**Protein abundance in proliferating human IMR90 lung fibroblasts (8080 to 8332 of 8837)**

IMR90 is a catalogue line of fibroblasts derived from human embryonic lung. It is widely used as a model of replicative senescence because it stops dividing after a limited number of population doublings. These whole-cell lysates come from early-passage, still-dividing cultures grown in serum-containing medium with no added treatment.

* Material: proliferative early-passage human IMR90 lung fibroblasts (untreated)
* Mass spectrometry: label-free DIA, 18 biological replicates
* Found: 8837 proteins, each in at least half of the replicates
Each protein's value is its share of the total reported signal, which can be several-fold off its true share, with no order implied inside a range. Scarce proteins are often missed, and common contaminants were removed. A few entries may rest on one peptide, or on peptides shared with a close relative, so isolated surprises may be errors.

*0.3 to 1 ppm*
gene name	description
AADAT	Kynurenine/alpha-aminoadipate aminotransferase, mitochondrial
ADAMTSL1	ADAMTS-like protein 1
ALKBH7	Alpha-ketoglutarate-dependent dioxygenase alkB homolog 7, mitochondrial
BARD1	BRCA1-associated RING domain protein 1
BCL7B	B-cell CLL/lymphoma 7 protein family member B
BORCS8	BLOC-1-related complex subunit 8
CCDC28A	Coiled-coil domain-containing protein 28A
CD58	Lymphocyte function-associated antigen 3
CDYL2	Chromodomain Y-like protein 2
DCP2	m7GpppN-mRNA hydrolase
DENND11	DENN domain-containing protein 11
DGCR6L	Protein DGCR6L
DVL1	Segment polarity protein dishevelled homolog DVL-1
EFNB2	Ephrin-B2
EIF4EBP1	Eukaryotic translation initiation factor 4E-binding protein 1
ELOVL6	Very long chain fatty acid elongase 6
ERO1B	ERO1-like protein beta
FBXL2	F-box/LRR-repeat protein 2
FBXO17	F-box only protein 17
GAS2L3	GAS2-like protein 3
GLMP	Glycosylated lysosomal membrane protein
GRAMD1B	Protein Aster-B
GUCD1	Protein GUCD1
KLF13	Krueppel-like factor 13
MEX3C	RNA-binding E3 ubiquitin-protein ligase MEX3C
MKRN1	E3 ubiquitin-protein ligase makorin-1
MSL2	E3 ubiquitin-protein ligase MSL2
NABP2	SOSS complex subunit B1
OGFRL1	Opioid growth factor receptor-like protein 1
PARP3	Protein mono-ADP-ribosyltransferase PARP3
PHETA1	Sesquipedalian-1
PKN3	Serine/threonine-protein kinase N3
POMGNT2	Protein O-linked-mannose beta-1,4-N-acetylglucosaminyltransferase 2
RNF138	E3 ubiquitin-protein ligase RNF138
RNF146	E3 ubiquitin-protein ligase RNF146
RSAD1	Radical S-adenosyl methionine domain-containing protein 1, mitochondrial
RTEL1	Regulator of telomere elongation helicase 1
SENP5	Sentrin-specific protease 5
SLC22A4	Solute carrier family 22 member 4
TBC1D22B	TBC1 domain family member 22B
TOX2	TOX high mobility group box family member 2
TRMT2B	tRNA (uracil-5-)-methyltransferase homolog B
TRMT44	Probable tRNA (uracil-O(2)-)-methyltransferase
TRPV4	Transient receptor potential cation channel subfamily V member 4
VPS9D1	VPS9 domain-containing protein 1
YY1AP1	YY1-associated protein 1
ZBTB40	Zinc finger and BTB domain-containing protein 40
ZNF407	Zinc finger protein 407

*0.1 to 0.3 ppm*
gene	name
AASDH	Beta-alanine-activating enzyme
ABCG2	Broad substrate specificity ATP-binding cassette transporter ABCG2
ADAM23	Disintegrin and metalloproteinase domain-containing protein 23
ADAT1	tRNA-specific adenosine deaminase 1
AFG1L	AFG1-like ATPase
ANKS6	Ankyrin repeat and SAM domain-containing protein 6
ANO8	Anoctamin-8
ARHGEF6	Rho guanine nucleotide exchange factor 6
ARRB2	Beta-arrestin-2
ATF1	Cyclic AMP-dependent transcription factor ATF-1
B3GNT9	UDP-GlcNAc:betaGal beta-1,3-N-acetylglucosaminyltransferase 9
B9D1	B9 domain-containing protein 1
BCAS4	Breast carcinoma-amplified sequence 4
BCHE	Cholinesterase
BLTP3A	Bridge-like lipid transfer protein family member 3A
BRPF3	Bromodomain and PHD finger-containing protein 3
BRWD1	Bromodomain and WD repeat-containing protein 1
CA13	Carbonic anhydrase 13
CABLES2	CDK5 and ABL1 enzyme substrate 2
CARD8	Caspase recruitment domain-containing protein 8
CASP9	Caspase-9
CBX2	Chromobox protein homolog 2
CBX4	E3 SUMO-protein ligase CBX4
CCDC149	Coiled-coil domain-containing protein 149
CCHCR1	Coiled-coil alpha-helical rod protein 1
CCNG1	Cyclin-G1
CENPP	Centromere protein P
CEP128	Centrosomal protein of 128 kDa
CETN3	Centrin-3
CITED2	Cbp/p300-interacting transactivator 2
CNKSR3	Connector enhancer of kinase suppressor of ras 3
CNNM2	Metal transporter CNNM2
CRAMP1	Protein cramped-like
CTDSPL	CTD small phosphatase-like protein
CTF1	Cardiotrophin-1
CTSK	Cathepsin K
DGKD	Diacylglycerol kinase delta
DNAL4	Dynein axonemal light chain 4
DRC7	Dynein regulatory complex subunit 7
DYRK2	Dual specificity tyrosine-phosphorylation-regulated kinase 2
E2F6	Transcription factor E2F6
ENOSF1	Mitochondrial enolase superfamily member 1
EPC1	Enhancer of polycomb homolog 1
EPC2	Enhancer of polycomb homolog 2
ERICH1	Glutamate-rich protein 1
ESPNL	Espin-like protein
ETV3	ETS translocation variant 3
FAM193B	Protein FAM193B
FAM89A	Protein FAM89A
FANCM	Fanconi anemia group M protein
FEM1A	Protein fem-1 homolog A
FES	Tyrosine-protein kinase Fes/Fps
FGFR1OP2	FGFR1 oncogene partner 2
FOXJ2	Forkhead box protein J2
FOXL1	Forkhead box protein L1
FOXO3	Forkhead box protein O3
GBP3	Guanylate-binding protein 3
GFRA1	GDNF family receptor alpha-1
GLI3	Transcriptional activator GLI3
GNB5	Guanine nucleotide-binding protein subunit beta-5
GSTT2B	Glutathione S-transferase theta-2B
GXYLT2	Glucoside xylosyltransferase 2
HEPH	Hephaestin
HIGD2A	HIG1 domain family member 2A, mitochondrial
HIPK1	Homeodomain-interacting protein kinase 1
HSP90AB2P	Putative heat shock protein HSP 90-beta 2
ICAM5	Intercellular adhesion molecule 5
IDS	Iduronate 2-sulfatase
IFIH1	Interferon-induced helicase C domain-containing protein 1
IGFBP6	Insulin-like growth factor-binding protein 6
INAFM2	Putative transmembrane protein INAFM2
ING1	Inhibitor of growth protein 1
INTU	Protein inturned
ISG20	Interferon-stimulated gene 20 kDa protein
JMY	Junction-mediating and -regulatory protein
JOSD2	Josephin-2
JRKL	Jerky protein homolog-like
KAT6A	Histone acetyltransferase KAT6A
KATNIP	Katanin-interacting protein
KCTD2	BTB/POZ domain-containing protein KCTD2
KDM6A	Lysine-specific demethylase 6A
KIAA1586	E3 SUMO-protein ligase KIAA1586
KIRREL3	Kin of IRRE-like protein 3
L1RE1	LINE-1 retrotransposable element ORF1 protein
LACC1	Purine nucleoside phosphorylase LACC1
LAMA5	Laminin subunit alpha-5
LEPROT	Leptin receptor gene-related protein
LTO1	Protein LTO1 homolog
LYST	Lysosomal-trafficking regulator
MAGEH1	Melanoma-associated antigen H1
MAST3	Microtubule-associated serine/threonine-protein kinase 3
METTL7B	
MFHAS1	Malignant fibrous histiocytoma-amplified sequence 1
MLH3	DNA mismatch repair protein Mlh3
MSL1	Male-specific lethal 1 homolog
MTFR2	Mitochondrial fission regulator 2
MYRF	Myelin regulatory factor
MYSM1	Deubiquitinase MYSM1
NAB1	NGFI-A-binding protein 1
NBEAL2	Neurobeachin-like protein 2
NETO2	Neuropilin and tolloid-like protein 2
NLGN2	Neuroligin-2
NUAK2	NUAK family SNF1-like kinase 2
NUFIP1	FMR1-interacting protein NUFIP1
P4HA3	Prolyl 4-hydroxylase subunit alpha-3
PAPPA	Pappalysin-1
PCBP3	Poly(rC)-binding protein 3
PCMTD2	Protein-L-isoaspartate O-methyltransferase domain-containing protein 2
PCSK7	Proprotein convertase subtilisin/kexin type 7
PCTP	Phosphatidylcholine transfer protein
PDSS1	All trans-polyprenyl-diphosphate synthase PDSS1
PEX7	Peroxisomal targeting signal 2 receptor
PFKFB2	6-phosphofructo-2-kinase/fructose-2,6-bisphosphatase 2
PGGHG	Protein-glucosylgalactosylhydroxylysine glucosidase
PHF10	PHD finger protein 10
PHLDB3	Pleckstrin homology-like domain family B member 3
PIK3C2B	Phosphatidylinositol 4-phosphate 3-kinase C2 domain-containing subunit beta
PLCL2	Inactive phospholipase C-like protein 2
PLEKHA8	Pleckstrin homology domain-containing family A member 8
PLEKHG3	Pleckstrin homology domain-containing family G member 3
POLQ	DNA polymerase theta
POM121C	Nuclear envelope pore membrane protein POM 121C
PPP1R13B	Apoptosis-stimulating of p53 protein 1
PPP2R3B	Serine/threonine-protein phosphatase 2A regulatory subunit B'' subunit beta
PRICKLE1	Prickle-like protein 1
PRICKLE2	Prickle-like protein 2
PRR14	Proline-rich protein 14
PSEN2	Presenilin-2
PWWP3A	PWWP domain-containing DNA repair factor 3A
RARA	Retinoic acid receptor alpha
RASSF4	Ras association domain-containing protein 4
RECQL4	ATP-dependent DNA helicase Q4
REXO1	RNA exonuclease 1 homolog
RHBDD3	Rhomboid domain-containing protein 3
RLF	Zinc finger protein Rlf
RNPEPL1	Aminopeptidase RNPEPL1
RUNDC1	RUN domain-containing protein 1
SALL2	Sal-like protein 2
SAYSD1	SAYSvFN domain-containing protein 1
SEMA3F	Semaphorin-3F
SEPSECS	O-phosphoseryl-tRNA(Sec) selenium transferase
SFXN2	Sideroflexin-2
SGK1	Serine/threonine-protein kinase Sgk1
SH3RF3	E3 ubiquitin-protein ligase SH3RF3
SHBG	Sex hormone-binding globulin
SIKE1	Suppressor of IKBKE 1
SIRT7	NAD-dependent protein deacetylase sirtuin-7
SLC19A2	Thiamine transporter 1
SLC25A14	Brain mitochondrial carrier protein 1
SLC38A4	Sodium-coupled neutral amino acid transporter 4
SLC41A1	Solute carrier family 41 member 1
SLC6A9	Sodium- and chloride-dependent glycine transporter 1
SLC8B1	Mitochondrial sodium/calcium exchanger protein
SLFN12	Ribonuclease SLFN12
SNRPB	Small nuclear ribonucleoprotein-associated proteins B and B'
SPAG1	Sperm-associated antigen 1
SPIN4	Spindlin-4
SSPN	Sarcospan
ST3GAL5	Lactosylceramide alpha-2,3-sialyltransferase
ST6GALNAC3	Alpha-N-acetylgalactosaminide alpha-2,6-sialyltransferase 3
STARD4	StAR-related lipid transfer protein 4
STK16	Serine/threonine-protein kinase 16
STK19	
STK26	Serine/threonine-protein kinase 26
STRIP2	Striatin-interacting protein 2
SULF1	Extracellular sulfatase Sulf-1
TAF5L	TAF5-like RNA polymerase II p300/CBP-associated factor-associated factor 65 kDa subunit 5L
TAF8	Transcription initiation factor TFIID subunit 8
TATDN3	Deoxyribonuclease TATDN3
TBX5	T-box transcription factor TBX5
TCEA3	Transcription elongation factor A protein 3
TCF4	Transcription factor 4
TDRP	Testis development-related protein
THAP4	Peroxynitrite isomerase THAP4
THSD1	Thrombospondin type-1 domain-containing protein 1
TIGD5	Tigger transposable element-derived protein 5
TIMM10B	Mitochondrial import inner membrane translocase subunit Tim10 B
TMEM161B	Transmembrane protein 161B
TMEM45A	Transmembrane protein 45A
TMEM69	Transmembrane protein 69
TMTC1	Protein O-mannosyl-transferase TMTC1
TNRC18	Trinucleotide repeat-containing gene 18 protein
TOPORS	E3 ubiquitin-protein ligase Topors
TRPM7	Transient receptor potential cation channel subfamily M member 7
TRPS1	Zinc finger transcription factor Trps1
TSEN54	tRNA-splicing endonuclease subunit Sen54
TTLL7	Tubulin polyglutamylase TTLL7
TXNDC16	Thioredoxin domain-containing protein 16
UBXN8	UBX domain-containing protein 8
USP53	Ubiquitin carboxyl-terminal hydrolase 53
VEPH1	Ventricular zone-expressed PH domain-containing protein homolog 1
VLDLR	Very low-density lipoprotein receptor
VPS54	Vacuolar protein sorting-associated protein 54
WASF3	Actin-binding protein WASF3
YJU2B	Probable splicing factor YJU2B
ZBTB17	Zinc finger and BTB domain-containing protein 17
ZC3H12C	Probable ribonuclease ZC3H12C
ZFYVE27	Protrudin
ZMYM6	Zinc finger MYM-type protein 6
ZNF121	Zinc finger protein 121
ZNF268	Zinc finger protein 268
ZNF280D	Zinc finger protein 280D
ZNF385A	Zinc finger protein 385A
ZNF791	Zinc finger protein 791
ZSCAN18	Zinc finger and SCAN domain-containing protein 18